Poly [ADP-ribose] polymerase 2 (PARP2), Homo sapiens (entries 1 to 161 of 322)

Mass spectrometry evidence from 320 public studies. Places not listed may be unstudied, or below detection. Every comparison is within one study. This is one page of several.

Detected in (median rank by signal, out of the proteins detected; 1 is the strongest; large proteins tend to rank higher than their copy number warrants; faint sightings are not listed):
NCI-H660 cells [no. 1100 of 9500 (1 study)]
COR-L24 cells [no. 1300 of 8500 (1 study)]
KM12 cells [no. 1300 of 6700 (1 study)]
cervical squamous cell carcinoma cells [no. 1300 of 6300 (1 study)]
D283 Med cells [no. 1700 of 9600 (1 study)]
embryoid bodies [no. 1700 of 7200 (1 study)]
TT cells [no. 1900 of 8100 (1 study)]
SU.86.86 cells [no. 2000 of 7900 (1 study)]
MDA-MB-468 cells [no. 2100 of 8800 (2 studies, 2100 to 2200)]
HLE-B3 cells [no. 1700 of 4600 (1 study)]
KYSE-270 cells [no. 2300 of 8300 (1 study)]
glioma stem cells [no. 2300 of 8500 (2 studies)]
hESC-derived organoids [no. 2200 of 7200 (1 study)]
SEM cells [no. 2400 of 8100 (1 study)]
OV81.2 cells [no. 2400 of 7200 (1 study)]
trophectoderm-like cells [no. 2700 of 8600 (1 study)]
prostate cancer cells [no. 2800 of 9600 (1 study)]
BE(2)-C cells [no. 2600 of 7400 (1 study)]
LNCaP cells [no. 2700 of 7800 (2 studies, 2400 to 2900)]
iPSC-derived neuronal cells [no. 2700 of 7600 (1 study)]
MAST109 cells [no. 2900 of 8700 (1 study)]
DAOY cells [no. 2600 of 7000 (1 study)]
A673 cells [no. 2500 of 6300 (1 study)]
KCNR cells [no. 3100 of 8700 (1 study)]
Ramos cells [no. 2700 of 6700 (2 studies, 2200 to 3100)]
ovary [no. 1600 of 2300 (1 study)]
melanoma [no. 2900 of 7300 (1 study)]
HEK293 Flp-In cells [no. 3100 of 8400 (1 study)]
U2OS cells [no. 2800 of 6700 (11 studies, middle half 2000 to 3600)]
OV231 cells [no. 2900 of 7200 (1 study)]
renal proximal tubular epithelial cells (Homo sapiens with BK polyomavirus) [no. 3000 of 7500 (1 study)]
HAP1 cells [no. 2900 of 7100 (10 studies, middle half 2600 to 3800)]
ERα-CALUX cells [no. 2400 of 4700 (1 study)]
Mast97 cells [no. 3200 of 8700 (1 study)]
T-ALL cells [no. 3000 of 7500 (1 study)]
SK-MEL-147 cells [no. 3100 of 8000 (1 study)]
LNCaP AI cells [no. 2900 of 6700 (1 study)]
neural progenitor cells [no. 3000 of 7300 (3 studies, 2700 to 3600)]
OVCAR-8 cells [no. 2900 of 6300 (2 studies, 2700 to 3000)]
renal proximal tubular epithelial cells [no. 3200 of 7500 (1 study)]
PEO1 cells [no. 3000 of 6300 (1 study)]
urothelial cells (Homo sapiens with BK polyomavirus) [no. 3300 of 7500 (1 study)]
NALM-6 cells [no. 3500 of 8100 (1 study)]
low-grade serous ovarian cancer cells [no. 2200 of 3400 (1 study)]
glioblastoma cells [no. 3300 of 7200 (1 study)]
TEX cells [no. 3200 of 6800 (1 study)]
Huh7 cells (Homo sapiens with Severe acute respiratory syndrome coronavirus 2) [no. 3400 of 7600 (1 study)]
cancer cell lines [no. 3300 of 6900 (2 studies, 3200 to 3300)]
HMC3 cells [no. 3600 of 8100 (2 studies, 3500 to 3700)]
1321N1 cells [no. 4100 of 11000 (1 study)]
Huh7 cells (Homo sapiens with MERS coronavirus) [no. 3300 of 6900 (1 study)]
iPSC-derived neural cells [no. 3600 of 8300 (1 study)]
urothelial cells [no. 3500 of 7500 (1 study)]
Flp-In T-REx 293 cells [no. 3700 of 8300 (1 study)]
SUM159PT cells [no. 3300 of 6800 (2 studies, 2700 to 3900)]
293T cells (Homo sapiens with Severe acute respiratory syndrome coronavirus 2) [no. 3500 of 7600 (1 study)]
LPS141 cells [no. 3700 of 8200 (1 study)]
U937 cells [no. 3400 of 6800 (2 studies, 2700 to 4000)]
293T cells [no. 3500 of 7600 (1 study)]
neurons [no. 3100 of 5800 (1 study)]
LM2 cells [no. 3500 of 7400 (1 study)]
RKO cells [no. 3500 of 7000 (5 studies, 2700 to 4700)]
LP-1 cells [no. 3800 of 8100 (1 study)]
OVCAR-3 cells [no. 3900 of 8700 (2 studies, 2800 to 5000)]
A549 cells (Homo sapiens with Simian adenovirus Y25 with Severe acute respiratory syndrome coronavirus 2) [no. 3300 of 6400 (1 study)]
HEK293T cells [no. 3600 of 7200 (19 studies, middle half 2800 to 4200)]
HCT116 cells [no. 3600 of 7300 (12 studies, middle half 2900 to 3900)]
naive pluripotent stem cells [no. 2800 of 4300 (1 study)]
SK-N-BE(2) cells (Homo sapiens with Human alphaherpesvirus 3) [no. 3200 of 5600 (1 study)]
SH-SY5Y cells [no. 3800 of 8000 (10 studies, middle half 3600 to 4300)]
skin tumor [no. 3500 of 6500 (1 study)]
double-positive cells [no. 3300 of 5800 (1 study)]
MCF7 cells [no. 3800 of 7600 (8 studies, middle half 3600 to 4400)]
HEK293 cells [no. 3700 of 7300 (21 studies, middle half 2700 to 4500)]
MOLT-4 cells [no. 3400 of 6100 (1 study)]
TIG-3 cells [no. 3600 of 6700 (1 study)]
embryonic stem cells [no. 4000 of 8100 (4 studies, 3700 to 4900)]
LS180 cells [no. 4600 of 11000 (1 study)]
iPSC-derived midbrain progenitor cells [no. 3600 of 6700 (1 study)]
medulloblastoma [no. 4000 of 8200 (1 study)]
medulloblastoma tumor [no. 4100 of 8300 (1 study)]
induced pluripotent stem cells [no. 4000 of 7800 (12 studies, middle half 2400 to 4700)]
22Rv1 cells [no. 3200 of 5100 (1 study)]
fibroblasts (Homo sapiens with Human betaherpesvirus 5) [no. 3800 of 6900 (1 study)]
K029A cells [no. 3600 of 6300 (1 study)]
NCI-H2030 cells [no. 3400 of 5600 (2 studies, 3200 to 3600)]
Huh7 cells [no. 3900 of 7500 (8 studies, middle half 3400 to 4100)]
SW620 cells [no. 4100 of 7900 (1 study)]
THP-1 cells [no. 3700 of 6300 (4 studies, 2200 to 4300)]
foreskin fibroblasts [no. 3900 of 7200 (1 study)]
OCI-Ly1 cells [no. 4100 of 7900 (1 study)]
HepG2 cells [no. 4200 of 8000 (10 studies, middle half 3500 to 4700)]
cortical organoids [no. 3600 of 6100 (1 study)]
HaCaT cells (Homo sapiens with Human alphaherpesvirus 1) [no. 3600 of 5800 (1 study)]
A375 cells [no. 4100 of 7600 (2 studies)]
JJN-3 cells [no. 4300 of 8400 (1 study)]
Huh7 cells (Homo sapiens with SARS coronavirus) [no. 3800 of 6500 (1 study)]
Hep3B2.1-7 cells [no. 3800 of 6600 (1 study)]
CD4+ T cells [no. 4100 of 7700 (1 study)]
BT-20 cells [no. 4300 of 8100 (1 study)]
NCI-H1975 cells [no. 4200 of 7900 (1 study)]
MDA-MB-231 cells [no. 3800 of 6400 (9 studies, middle half 3200 to 4200)]
Flp-In 293 cells [no. 4200 of 7700 (1 study)]
HMy2.C1R cells [no. 4200 of 7700 (1 study)]
HT-1080 cells [no. 4400 of 8500 (2 studies, 3900 to 5000)]
PC-3 cells [no. 4400 of 8300 (2 studies, 3100 to 5700)]
A549-ACE2 cells (Homo sapiens with Severe acute respiratory syndrome-related coronavirus) [no. 3700 of 5700 (1 study)]
SK-N-BE(2) cells [no. 3900 of 6600 (2 studies, 3000 to 4900)]
Jurkat cells [no. 4200 of 7500 (7 studies, 3200 to 4500)]
KM12L4a cells [no. 3700 of 5600 (1 study)]
A549-ACE2 cells [no. 3800 of 6000 (2 studies, 3400 to 4300)]
SK-MEL-28 cells [no. 5100 of 11000 (1 study)]
A549 cells (Homo sapiens with Human adenovirus C serotype 5) [no. 3700 of 5600 (1 study)]
fibroblasts (Homo sapiens with human cytomegalovirus) [no. 4000 of 6600 (1 study)]
MIA PaCa-2 cells [no. 4100 of 7000 (3 studies, 4100 to 4800)]
A2780 cells [no. 4400 of 7600 (2 studies, 4200 to 4500)]
NCI-H929 cells [no. 4600 of 8500 (1 study)]
Hs 578T cells [no. 3700 of 5500 (1 study)]
T24 cells [no. 4400 of 7700 (2 studies, 4000 to 4900)]
Ewing sarcoma xenograft tumors (Homo sapiens with Mus musculus) [no. 3800 of 5600 (1 study)]
AML cells [no. 3800 of 5700 (1 study)]
iPSC-derived dopaminergic neurons [no. 4800 of 8800 (1 study)]
KM12SM cells [no. 4200 of 6700 (1 study)]
OPM-2 cells [no. 4600 of 8100 (1 study)]
iPSC-derived neurons [no. 4600 of 8200 (2 studies, 3600 to 5600)]
bone marrow plasma cells [no. 4000 of 5900 (1 study)]
pelvis bone marrow [no. 3800 of 5500 (1 study)]
A431 cells [no. 4600 of 7900 (1 study)]
A549 cells [no. 4500 of 7600 (12 studies, middle half 3700 to 4900)]
U1 cells (Homo sapiens with Human immunodeficiency virus 1) [no. 4200 of 6400 (1 study)]
K562 cells [no. 4500 of 7500 (9 studies, middle half 3900 to 4700)]
A549-ACE2 cells (Homo sapiens with Severe acute respiratory syndrome coronavirus 2) [no. 4000 of 6000 (2 studies, 3700 to 4400)]
colon cancer cells [no. 4100 of 6100 (1 study)]
1BR3-hTERT cells [no. 4500 of 7400 (1 study)]
cancer-associated fibroblasts [no. 4200 of 6400 (1 study)]
tumor pericytes [no. 3900 of 5600 (1 study)]
gastric cancer cell lines [no. 4500 of 7500 (1 study)]
HaCaT cells [no. 4800 of 8400 (3 studies, 3500 to 5000)]
MEL202 R625G-DEG cells [no. 4700 of 7900 (1 study)]
HT-29 cells [no. 4800 of 8300 (4 studies, 3600 to 6600)]
iPSC-derived cardiomyocytes [no. 5000 of 8600 (2 studies, 3400 to 6500)]
SW480 cells [no. 4900 of 8500 (2 studies, 4100 to 5800)]
SK-MEL-2 cells [no. 4800 of 8000 (1 study)]
cerebral organoids [no. 4700 of 7500 (3 studies, 4400 to 4900)]
SW1463 cells [no. 5000 of 8600 (1 study)]
MV4-11 cells [no. 4900 of 8400 (2 studies, 4400 to 5400)]
SNU-423 cells [no. 4400 of 6600 (1 study)]
SNU-C5 cells (Homo sapiens with Escherichia coli) [no. 5100 of 9100 (1 study)]
KG-1 cells [no. 4200 of 6000 (1 study)]
A549 cells (Homo sapiens with Influenza A virus) [no. 5100 of 8800 (2 studies, 4800 to 5400)]
ovarian clear cell carcinoma cells [no. 4300 of 6100 (1 study)]
Merkel cell carcinoma xenograft tumor (Homo sapiens with Mus musculus) [no. 5600 of 11000 (1 study)]
PSN1 cells [no. 5200 of 8900 (1 study)]
SNU-C5 cells [no. 4900 of 8000 (1 study)]
fibroblasts (Homo sapiens with Murine respirovirus) [no. 4800 of 7300 (1 study)]
BLM cells [no. 4900 of 7700 (1 study)]
MM.1S cells [no. 5100 of 8300 (1 study)]
fibroblasts [no. 4800 of 7500 (2 studies, 4800 to 4900)]
iPSC-derived endothelial cells [no. 4600 of 6700 (1 study)]
iPSC-derived cardiac cells [no. 4700 of 6800 (1 study)]
BT-549 cells [no. 4900 of 7500 (1 study)]